Drosophila melanogaster Syn, Synapsin

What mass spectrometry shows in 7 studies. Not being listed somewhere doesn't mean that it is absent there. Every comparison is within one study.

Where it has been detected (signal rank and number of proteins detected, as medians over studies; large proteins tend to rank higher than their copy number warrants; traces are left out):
  head  rank 280 of 5300 (3 studies, 190 to 310)
  whole body  rank 1900 of 4900 (2 studies, 1900 to 2000)
  larva  rank 3000 of 5000 (1 study)
  prepupa  rank 4200 of 6900 (1 study)

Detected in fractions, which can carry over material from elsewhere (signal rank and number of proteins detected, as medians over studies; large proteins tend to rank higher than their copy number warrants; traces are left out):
  brain, mitochondria  rank 380 of 2000 (1 study)

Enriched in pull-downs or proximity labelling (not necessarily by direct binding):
  Sickie co-immunoprecipitation vs mCherry control — co-immunoprecipitates from Drosophila melanogaster tissue — quantified only in Sickie pull-down (n=3)